PAL1, Protein PAL1, Saccharomyces cerevisiae

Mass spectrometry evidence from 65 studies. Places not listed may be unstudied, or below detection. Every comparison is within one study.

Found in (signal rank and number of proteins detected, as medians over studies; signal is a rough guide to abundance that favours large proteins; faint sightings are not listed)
colonies: no. 1100 of 2500 (1 study)
cultured cells: no. 1600 of 3500 (53 studies, middle half 1300 to 1900)

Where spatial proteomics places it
actin-associated (UniProt gives cell membrane): yeast cells
actin cytoskeleton (UniProt gives cell membrane): yeast cells

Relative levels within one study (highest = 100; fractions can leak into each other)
fractions of cultured cells: ER membranes, Rtn1 immunoisolation 100, crude membranes 44, whole 26, carbonate-washed membranes 10
fractions of cultured cells: 30 kDa filter retentate 100, 50 kDa filter retentate 42, 100 kDa filter retentate 17
fractions of cultured cells: 1,000 g pellet 100, 6,000 g pellet 91, 3,000 g pellet 86, 12,000 g pellet 75, down to cytosol 6

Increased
prior heat shock vs no heat shock, 1 h glucose starvation [haploid Saccharomyces cerevisiae cells grown in SCD medium]: 1.5x (n=4)
37 °C vs 23 °C in wild type [mitochondria isolated from Saccharomyces cerevisiae YPH499 cells]: 1.7x (n=4)

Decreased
Zeocin vs untreated, in wild-type cells [chromatin fraction of alpha-factor G1-arrested Saccharomyces cerevisiae cells]: 1.5x (n=3)
42 °C for 60 min vs 25 °C, Hsf1-depleted Msn2/4-deleted cells [Saccharomyces cerevisiae cells]: 3.2x (n=3)

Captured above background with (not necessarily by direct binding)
eGFP-Atg8 pull-down vs untagged control [anti-GFP pull-downs from rapamycin-treated Saccharomyces cerevisiae cells]: 2.5x (n=4)
Pex3-TurboID pull-down vs control without TurboID, both with 100 µM biotin for 3 h [streptavidin pull-downs from Saccharomyces cerevisiae cells overexpressing Pex3 under the TEF1 promoter, grown in YPAD with biotin]: quantified only in Pex3-TurboID (n=3)
TurboID-V5-Rts3 vs TurboID-V5-Envy [streptavidin pull-downs from biotin-labelled Saccharomyces cerevisiae cells treated with rapamycin (200 ng/ml, 30 min)]: 2.1x (n=3)

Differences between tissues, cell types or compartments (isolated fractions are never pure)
Elo3-isolated ER membranes vs whole cell lysate [Saccharomyces cerevisiae cells expressing Elo3 bait grown in SCD complete medium]: 3x lower (n=3)
Rtn1-isolated ER membranes vs whole cell lysate [Saccharomyces cerevisiae cells expressing Rtn1 bait grown in SCD complete medium]: 3.1x lower (n=3)

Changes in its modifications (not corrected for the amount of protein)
S114 phosphorylation (Q05518): 8 days of starvation vs exponential growth, both untreated [Saccharomyces cerevisiae cells grown in SD medium]: 5.8x lower (n=3)
S114 phosphorylation (Q05518): starvation vs exponential growth [Saccharomyces cerevisiae BY4741 cells]: 3.1x lower (n=2)
S121 phosphorylation (Q05518): starvation vs exponential growth [Saccharomyces cerevisiae BY4741 cells]: 4x lower (n=2)
S14 phosphorylation (Q05518): 8 days of starvation vs exponential growth, both untreated [Saccharomyces cerevisiae cells grown in SD medium]: 11x lower (n=3)
S14 phosphorylation (Q05518): starvation vs exponential growth [Saccharomyces cerevisiae BY4741 cells]: 18x lower (n=2)
S149 phosphorylation (Q05518): rapamycin for 1 h vs untreated, in npr1 deletion cells [Saccharomyces cerevisiae cells grown in synthetic dextrose complete medium]: 1.9x higher (n=3)
S195 phosphorylation (Q05518): starvation vs exponential growth [Saccharomyces cerevisiae BY4741 cells]: 21x higher (n=2)
S197 phosphorylation (Q05518): nitrogen starvation vs exponential growth, wild type [Saccharomyces cerevisiae wild-type cells grown in synthetic dextrose complete medium]: 2.7x lower (n=6)
S197 phosphorylation (Q05518): starvation vs exponential growth [Saccharomyces cerevisiae BY4741 cells]: 1.9x higher (n=2)
S202 phosphorylation (Q05518): starvation vs exponential growth [Saccharomyces cerevisiae BY4741 cells]: quantified only in Exponential (n=2)
S206 phosphorylation (Q05518): nitrogen starvation vs exponential growth, wild type [Saccharomyces cerevisiae wild-type cells grown in synthetic dextrose complete medium]: 1.9x higher (n=6)
S227 phosphorylation (Q05518): starvation vs exponential growth [Saccharomyces cerevisiae BY4741 cells]: quantified only in Exponential (n=2)
S26 phosphorylation (Q05518): rim15 deletion vs wild type, both treated with rapamycin for 1 h [Saccharomyces cerevisiae cells grown in synthetic dextrose complete medium]: 2.6x higher (n=3)
S26 phosphorylation (Q05518): heat shock vs exponential growth, both untreated [Saccharomyces cerevisiae cells grown in SD medium]: 3.6x higher (n=3)
S26 phosphorylation (Q05518): starvation vs exponential growth [Saccharomyces cerevisiae BY4741 cells]: 3.3x higher (n=2)
S49 phosphorylation (Q05518): 8 days of starvation vs exponential growth, both untreated [Saccharomyces cerevisiae cells grown in SD medium]: 8.3x lower (n=3)
S49 phosphorylation (Q05518): starvation vs exponential growth [Saccharomyces cerevisiae BY4741 cells]: 1.9x lower (n=2)
S61 phosphorylation (Q05518): nitrogen starvation vs exponential growth, wild type [Saccharomyces cerevisiae wild-type cells grown in synthetic dextrose complete medium]: 1.7x lower (n=6)
S64 phosphorylation (Q05518): heat shock vs exponential growth, both untreated [Saccharomyces cerevisiae cells grown in SD medium]: quantified only in exponential untreated (n=3)
S64 phosphorylation (Q05518): starvation vs exponential growth [Saccharomyces cerevisiae BY4741 cells]: 1.8x lower (n=2)
S94 phosphorylation (Q05518): starvation vs exponential growth [Saccharomyces cerevisiae BY4741 cells]: 2.5x higher (n=2)
T153 phosphorylation (Q05518): 8 days of starvation vs exponential growth, both untreated [Saccharomyces cerevisiae cells grown in SD medium]: 7x lower (n=3)
T153 phosphorylation (Q05518): starvation vs exponential growth [Saccharomyces cerevisiae BY4741 cells]: 3.6x lower (n=2)
T218 phosphorylation (Q05518): nocodazole mitotic arrest (90 min) vs early S-phase (30 min) after release from G1 [W303 Saccharomyces cerevisiae cells synchronized in G1 with alpha factor and released]: 2.9x higher (n=3)
T218 phosphorylation (Q05518): nitrogen starvation vs exponential growth, wild type [Saccharomyces cerevisiae wild-type cells grown in synthetic dextrose complete medium]: 2.1x lower (n=6)
T23 phosphorylation (Q05518): nocodazole mitotic arrest (90 min) vs early S-phase (30 min) after release from G1 [W303 Saccharomyces cerevisiae cells synchronized in G1 with alpha factor and released]: 1.5x lower (n=3)
T23 phosphorylation (Q05518): heat shock vs exponential growth, both untreated [Saccharomyces cerevisiae cells grown in SD medium]: 9.7x higher (n=3)
T23 phosphorylation (Q05518): starvation vs exponential growth [Saccharomyces cerevisiae BY4741 cells]: 4.2x higher (n=2)
T304 phosphorylation (Q05518): rapamycin for 1 h vs untreated, in npr1 deletion cells [Saccharomyces cerevisiae cells grown in synthetic dextrose complete medium]: 2.4x higher (n=3)
T323 phosphorylation (Q05518): rapamycin for 1 h vs untreated, in npr1 deletion cells [Saccharomyces cerevisiae cells grown in synthetic dextrose complete medium]: 1.7x higher (n=3)
T436 phosphorylation (Q05518): starvation vs exponential growth [Saccharomyces cerevisiae BY4741 cells]: 5.3x lower (n=2)